== Major vault protein (Mvp), Mus musculus [Q9EQK5] (entries 1 to 280 of 560) ==

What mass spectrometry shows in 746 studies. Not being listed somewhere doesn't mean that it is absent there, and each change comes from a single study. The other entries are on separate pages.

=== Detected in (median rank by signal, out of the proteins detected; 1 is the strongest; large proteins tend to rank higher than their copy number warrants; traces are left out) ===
* intestinal villus; #5 of 1000 (1 study)
* intestinal crypt (Paneth cell-enriched); #6 of 1000 (1 study)
* intestinal smooth muscle; #12 of 960 (1 study)
* mini-oocytes; #31 of 6000 (1 study)
* intestinal epithelial cells; #67 of 7300 (1 study)
* gonadal white adipose tissue; #30 of 1000 (1 study)
* full-grown oocytes; #58 of 3200 (2 studies, 50 to 65)
* proximal colon; #84 of 5900 (1 study)
* liver endothelial cells; #70 of 4100 (1 study)
* 8-cell embryo; #53 of 1900 (4 studies, 48 to 91)
* late 2-cell embryo; #88 of 5200 (2 studies, 78 to 98)
* late 1-cell embryo; #91 of 5200 (2 studies, 79 to 100)
* distal colon; #100 of 6000 (1 study)
* 1-cell embryo; #61 of 2000 (2 studies, 52 to 70)
* 4-cell embryo; #58 of 1700 (4 studies, 47 to 100)
* germinal vesicle oocytes; #88 of 3800 (2 studies, 74 to 100)
* 2-cell embryo; #64 of 1800 (2 studies, 55 to 72)
* morula; #75 of 2400 (4 studies, 43 to 270)
* MII oocytes; #96 of 3800 (4 studies, 48 to 100)
* metaphase II oocytes; #69 of 1600 (1 study)
* cecum; #110 of 4200 (1 study)
* alveolar macrophages; #110 of 4000 (1 study)
* lung fibroblasts; #160 of 7100 (1 study)
* colon epithelium (Mus musculus with Citrobacter rodentium); #150 of 6300 (1 study)
* oocytes; #88 of 2000 (9 studies, middle half 66 to 140)
* osteoclasts; #120 of 3400 (1 study)
* intestinal crypts; #130 of 3800 (2 studies, 110 to 150)
* iKras PDAC cells; #150 of 5100 (1 study)
* colon absorptive progenitor cells; #93 of 1600 (1 study)
* glomeruli; #230 of 9700 (1 study)
* colonic mucus; #93 of 1500 (1 study)
* colon secretory progenitor cells; #81 of 1100 (1 study)
* preosteoclasts; #180 of 5600 (1 study)
* colon tuft cells; #78 of 830 (1 study)
* large intestine; #230 of 7300 (1 study)
* liver sinusoidal endothelial cells; #220 of 6500 (1 study)
* cardiac endothelial cells; #130 of 2100 (1 study)
* colon enterocytes; #110 of 1500 (1 study)
* colon; #170 of 3300 (12 studies, middle half 140 to 240)
* colon (Mus musculus with Citrobacter rodentium); #210 of 4700 (1 study)
* cortical astrocytes; #250 of 6500 (1 study)
* diaphragm; #240 of 6100 (1 study)
* blastocyst; #200 of 4200 (5 studies, 88 to 540)
* podocytes; #240 of 5500 (2 studies, 200 to 290)
* type II pneumocytes; #140 of 1600 (1 study)
* colon epithelial cells; #250 of 4700 (5 studies, 59 to 980)
* small intestine; #270 of 5200 (3 studies, 220 to 360)
* small intestine epithelium; #250 of 4200 (2 studies, 110 to 380)
* abscess interface (Mus musculus with Staphylococcus aureus); #180 of 2200 (1 study)
* ML-1 cells; #330 of 7000 (1 study)
* bone marrow-derived dendritic cells (Mus musculus with Murine coronavirus); #200 of 2600 (1 study)
* colon crypt stem cells; #160 of 1600 (1 study)
* peripheral nerve; #220 of 2900 (1 study)
* oocytes and preimplantation embryos; #210 of 2600 (1 study)
* jejunum; #290 of 4500 (4 studies, 110 to 920)
* cortical thymic epithelial cells; #240 of 2900 (1 study)
* kidney abscess (Mus musculus with Staphylococcus aureus); #210 of 2100 (1 study)
* dorsal root ganglion macrophages; #200 of 1900 (1 study)
* cecal submucosal edema; #210 of 2100 (1 study)
* ileum; #180 of 1600 (3 studies, 100 to 390)
* intestine; #370 of 6000 (4 studies, 81 to 1600)
* bone marrow-derived macrophages; #290 of 3600 (13 studies, middle half 200 to 500)
* reprogrammed hepatocytes; #300 of 3800 (1 study)
* RAW264.7 cells (Mus musculus with Streptococcus suis); #260 of 2800 (1 study)
* pancreatic islets; #370 of 5500 (7 studies, 170 to 740)
* macrophages; #370 of 5500 (2 studies, 300 to 440)
* MutuDC cells; #400 of 6400 (1 study)
* bone marrow-derived dendritic cells; #270 of 2900 (2 studies, 200 to 350)
* ileum (Mus musculus with Schistosoma mansoni); #170 of 1100 (1 study)
* spinal cord macrophages; #500 of 8400 (1 study)
* pericytes; #390 of 5000 (1 study)
* AML12 cells; #360 of 4100 (3 studies, 310 to 560)
* peritoneal mast cells; #390 of 4700 (1 study)
* activated B cells; #520 of 7800 (2 studies, 450 to 590)
* lymph node fibroblastic reticular cells; #310 of 2800 (1 study)
* kidney glomerulus; #550 of 8800 (1 study)
* intestinal organoids; #400 of 4600 (3 studies, 240 to 620)
* pulmonary artery smooth muscle cells; #280 of 2200 (1 study)
* feces (microbial community with Mus musculus); #170 of 750 (1 study)
* epididymal white adipose tissue; #420 of 4800 (5 studies, 300 to 800)
* alveolar type 2 cells; #380 of 3700 (1 study)
* Hoxb8-derived macrophages; #450 of 5100 (2 studies, 380 to 530)
* skin fibroblasts; #470 of 5400 (1 study)
* N9 microglia; #530 of 6300 (1 study)
* calvarial osteoblasts; #470 of 4800 (1 study)
* lung; #490 of 5000 (22 studies, middle half 390 to 710)
* visceral adipose tissue; #550 of 6300 (2 studies, 450 to 660)
* muscle-tendon junction; #410 of 3400 (1 study)
* tear fluid; #250 of 1300 (2 studies, 200 to 310)
* cultured microglia; #600 of 7000 (1 study)
* nucleus pulposus; #480 of 4300 (1 study)
* fibroblasts; #590 of 6400 (2 studies, 360 to 820)
* TtT/GF cells; #330 of 2000 (1 study)
* heart left ventricle; #480 of 4200 (5 studies, 200 to 1800)
* C2C12 cells; #650 of 7200 (1 study)
* gonadal white adipocytes; #680 of 7600 (1 study)
* lung neutrophils; #500 of 4000 (2 studies)
* forebrain; #690 of 7600 (1 study)
* gonadal adipose tissue; #640 of 6400 (1 study)
* peritoneal exudate cells; #560 of 4700 (1 study)
* tendon; #440 of 3000 (2 studies, 280 to 610)
* activated T cells; #390 of 2300 (1 study)
* submandibular gland; #530 of 3900 (1 study)
* glomerular endothelial cells; #550 of 4000 (1 study)
* pancreatic beta cells; #450 of 2700 (2 studies, 100 to 800)
* AML cells; #650 of 5600 (1 study)
* monocytic MDSCs; #380 of 1900 (1 study)
* KPK cells; #530 of 3700 (1 study)
* mesangial cells; #520 of 3500 (1 study)
* immortalized bone marrow-derived macrophages; #580 of 4400 (5 studies, 320 to 1400)
* B16-F10 cells; #760 of 7400 (1 study)
* subcutaneous white adipose tissue; #690 of 6100 (3 studies, 680 to 920)
* subcutaneous adipose tissue; #710 of 6200 (2 studies, 660 to 770)
* lacrimal gland; #350 of 1500 (1 study)
* NIH-3T3 cells; #610 of 4600 (8 studies, middle half 420 to 820)
* bone marrow-derived macrophages (Mus musculus with Mycobacterium avium); #420 of 2100 (1 study)
* bEnd.3 cells; #670 of 5300 (2 studies, 590 to 750)
* Hoxb8-derived neutrophils; #570 of 3900 (1 study)
* granulosa cells; #520 of 3200 (1 study)
* aortic arch; #410 of 1900 (2 studies, 240 to 580)
* Renca cells; #280 of 920 (1 study)
* liver-recruited macrophages; #630 of 4600 (1 study)
* RAW264.7 cells; #580 of 3800 (6 studies, 220 to 860)
* orthotopic ovarian tumor; #290 of 930 (1 study)
* trachea; #340 of 1300 (1 study)
* sublingual gland; #600 of 3900 (1 study)
* LLC cells; #720 of 5500 (1 study)
* tenocytes; #770 of 6200 (1 study)
* spleen; #780 of 6300 (12 studies, middle half 570 to 1400)
* Paneth cells; #670 of 4600 (1 study)
* MIN6 cells; #750 of 5600 (2 studies, 380 to 1100)
* muscle; #600 of 3500 (2 studies, 540 to 660)
* NSC-34 cells; #810 of 6300 (1 study)
* Th2 cells; #860 of 7200 (2 studies, 730 to 990)
* mammary tumor cells; #540 of 2800 (2 studies, 490 to 580)
* stomach; #900 of 7700 (3 studies, 610 to 1400)
* liver; #710 of 4600 (92 studies, middle half 440 to 930)
* paw skin; #870 of 6900 (2 studies, 720 to 1000)
* immortalized macrophages; #620 of 3400 (2 studies, 560 to 670)
* dorsal root ganglion; #940 of 7900 (3 studies, 180 to 1200)
* Paneth cells (Mus musculus with Salmonella enterica); #720 of 4600 (1 study)
* leukemia stem cells; #830 of 6100 (2 studies, 500 to 1200)
* mast cells; #880 of 6600 (1 study)
* blood basophils; #660 of 3700 (1 study)
* IMG microglial cells; #960 of 7700 (2 studies, 840 to 1100)
* γδT17 cells; #860 of 6100 (1 study)
* myeloid-derived suppressor cells; #200 of 340 (1 study)
* thoracic aorta; #990 of 7900 (1 study)
* left atrium; #810 of 5300 (2 studies, 690 to 930)
* right atrium; #830 of 5500 (2 studies, 640 to 1000)
* muscle stem cells; #860 of 5900 (2 studies, 820 to 890)
* BV-2 cells; #870 of 6000 (5 studies, 340 to 3000)
* mammary xenograft tumor (Homo sapiens with Mus musculus); #1000 of 8100 (1 study)
* peritoneal macrophages; #930 of 6800 (1 study)
* skeletal muscle endothelial cells; #320 of 810 (1 study)
* E0771 cells; #890 of 6000 (1 study)
* lung endothelial cells; #350 of 900 (1 study)
* cardiomyocytes; #500 of 1800 (3 studies, 480 to 850)
* intestinal juice; #220 of 360 (1 study)
* soleus muscle; #770 of 4200 (7 studies, 120 to 1100)
* embryonic fibroblasts; #830 of 5000 (25 studies, middle half 560 to 1100)
* back skin; #710 of 3600 (1 study)
* cecal contents (microbial community with Mus musculus); #510 of 1800 (1 study)
* sciatic nerve; #900 of 5500 (6 studies, 200 to 1200)
* Th17 cells; #830 of 4600 (2 studies, 670 to 990)
* skeletal muscle fibers; #500 of 1700 (2 studies, 270 to 720)
* adipose tissue; #990 of 6500 (1 study)
* LM3 cells; #940 of 5800 (1 study)
* cytotoxic T cells; #1000 of 6600 (5 studies, 860 to 1200)
* J774A.1 cells; #960 of 5900 (1 study)
* C2C12 myoblasts; #530 of 1700 (1 study)
* small cell lung cancer cells; #980 of 5700 (1 study)
* lung tumor-derived cells; #550 of 1800 (1 study)
* sperm; #890 of 4600 (2 studies, 730 to 1100)
* C2C12 myotubes; #810 of 3700 (4 studies, 540 to 1000)
* hepatocellular carcinoma tumor; #440 of 1100 (1 study)
* cornea; #430 of 1000 (2 studies, 390 to 460)
* heart; #840 of 3700 (32 studies, middle half 660 to 1500)
* saliva; #730 of 2700 (1 study)
* lung tumor; #990 of 5000 (2 studies, 380 to 1600)
* small mesenteric artery; #460 of 1100 (1 study)
* glomerulus; #910 of 4200 (5 studies, 820 to 1000)
* primary hepatocytes; #980 of 4900 (2 studies, 490 to 1500)
* intestinal dendritic cells; #340 of 580 (1 study)
* thymus; #1300 of 7900 (2 studies, 1100 to 1400)
* MEF cells; #1000 of 5100 (1 study)
* activated CD4+ T cells; #970 of 4600 (2 studies, 820 to 1100)
* natural killer cells; #980 of 4600 (2 studies, 850 to 1100)
* lymph node T cells; #1200 of 7000 (1 study)
* brown adipose tissue; #920 of 3800 (12 studies, middle half 680 to 1100)
* BMA3.1A7 cells; #1100 of 5500 (1 study)
* kidney; #1100 of 5200 (24 studies, middle half 910 to 1600)
* bone marrow monocytes; #970 of 4100 (1 study)
* hepatoma cells; #1400 of 8600 (1 study)
* extensor digitorum longus muscle; #890 of 3400 (2 studies, 740 to 1000)
* middle cerebral artery; #500 of 1100 (1 study)
* NCU10K cells; #930 of 3600 (1 study)
* heart infarct border zone; #840 of 2900 (1 study)
* hepatocytes; #1100 of 5300 (4 studies, 380 to 1900)
* heart endothelial cells; #450 of 820 (1 study)
* pancreatic cancer cells; #1300 of 7100 (1 study)
* spleen B cells; #1200 of 5900 (2 studies, 1000 to 1400)
* CGR8 cells; #1200 of 6000 (1 study)
* forepaw; #940 of 3500 (1 study)
* skeletal muscle; #940 of 3500 (14 studies, middle half 640 to 1300)
* aortic root; #790 of 2400 (1 study)
* B cells; #1300 of 6000 (3 studies, 380 to 2200)
* gastric epithelial cells; #1100 of 4400 (1 study)
* aorta; #980 of 3600 (5 studies, 470 to 1400)
* muscle satellite cells; #860 of 2700 (1 study)
* pluripotent stem cells; #1400 of 7000 (1 study)
* mIMCD-3 cells; #1200 of 5100 (2 studies, 1000 to 1400)
* kidney cortex; #700 of 1700 (2 studies, 340 to 1100)
* lens fiber cells; #820 of 2300 (1 study)
* cornea (Mus musculus with Homo sapiens); #490 of 830 (1 study)
* pancreas; #1400 of 7000 (3 studies, 1400 to 1500)
* right ventricle; #1200 of 4900 (3 studies, 930 to 1600)
* induced regulatory T cells; #1100 of 3800 (1 study)
* skin; #890 of 2600 (4 studies, 300 to 1900)
* ovary; #1400 of 6900 (2 studies, 790 to 2100)
* gastrocnemius muscle; #960 of 3100 (6 studies, 810 to 1300)
* 3T3-L1 adipocytes; #950 of 3000 (1 study)
* T-cell blasts; #1100 of 4100 (1 study)
* KP-1 cells; #1100 of 3600 (1 study)
* CD4+ T cells; #1500 of 7100 (7 studies, 580 to 2900)
* CT26 cells; #820 of 2100 (1 study)
* left ventricle; #1200 of 4700 (6 studies, 660 to 1400)
* CLU177 cells; #1200 of 4100 (1 study)
* splenic red pulp macrophages; #1400 of 6400 (1 study)
* gastruloids; #1300 of 5000 (1 study)
* synovial fluid; #800 of 2000 (1 study)
* hematopoietic stem cells; #1300 of 5100 (2 studies, 1000 to 1600)
* astrocytes; #1500 of 6800 (2 studies, 1100 to 1900)
* flexor digitorum brevis muscle; #780 of 1700 (1 study)
* B16 cells; #1400 of 5600 (1 study)
* MPC3 cells; #980 of 2500 (1 study)
* Hepa 1-6 cells; #1500 of 6100 (2 studies, 780 to 2300)
* kidney medullary cells; #1300 of 4200 (1 study)
* quadriceps muscle; #1100 of 3100 (3 studies, 790 to 1300)
* bone marrow inflammatory monocytes; #1600 of 6700 (1 study)
* primary myoblasts; #1400 of 5000 (2 studies, 1200 to 1600)
* circle of Willis; #1300 of 4000 (1 study)
* lineage-negative bone marrow cells; #1300 of 4000 (1 study)
* brain endothelial cells; #1300 of 3700 (6 studies, 470 to 2300)
* cancer-associated fibroblasts; #1600 of 5500 (1 study)
* thalamus; #2000 of 8800 (1 study)
* RIL-175 cells; #930 of 1900 (1 study)
* prostate; #1200 of 3100 (2 studies, 1100 to 1200)
* Pfa1 cells; #1400 of 4100 (1 study)
* rectus femoris muscle; #1100 of 2700 (1 study)
* Ba/F3 cells; #1500 of 4900 (3 studies, 1100 to 2300)
* cerebral microvessels; #1000 of 2300 (1 study)
* lung adenocarcinoma cells; #1600 of 5500 (1 study)
* pancreatic cancer organoids; #1600 of 5100 (1 study)
* spleen T cells; #1300 of 3300 (1 study)
* embryonic stem cells; #1600 of 5000 (24 studies, middle half 1400 to 2000)
* bone marrow; #1800 of 6200 (3 studies, 1400 to 2100)
* cochlea; #810 of 1300 (1 study)
* Y1 cells; #1300 of 3400 (1 study)
* superior mesenteric artery; #1100 of 2400 (1 study)
* cerebellum; #1800 of 6000 (6 studies, 1200 to 3900)
* CD8+ T cells; #1900 of 6500 (14 studies, middle half 1500 to 2500)
* kidney tubules; #1800 of 6100 (2 studies, 1800 to 1900)
* preCFU-E bone marrow progenitors; #1600 of 4400 (1 study)
* naive CD8+ T cells; #1600 of 4700 (2 studies, 1400 to 1800)
* Hoxb8 progenitor cells; #1600 of 4800 (1 study)
* microglia; #1700 of 5200 (9 studies, middle half 930 to 1900)
* activated splenocytes; #1700 of 5000 (1 study)
* preMegE bone marrow progenitors; #1600 of 4200 (1 study)
* blood progenitor cells; #2200 of 8300 (1 study)
* kidney (Mus musculus with Mouse kidney parvovirus); #1100 of 2100 (1 study)
* T cells; #2000 of 6100 (3 studies, 1700 to 3100)
* bone marrow neutrophils; #1600 of 4000 (3 studies, 800 to 1800)
* femur; #1600 of 3700 (2 studies, 500 to 2700)
* tibialis anterior muscle; #1200 of 2000 (3 studies, 790 to 1500)
* hematopoietic progenitor cells; #2200 of 6600 (1 study)
* ear dermis; #1200 of 2000 (1 study)
* Hoxb8-FL cells; #1400 of 2600 (1 study)
* Neuro-2a cells; #2000 of 5200 (2 studies, 750 to 3200)
* back skin dermis; #1200 of 1900 (1 study)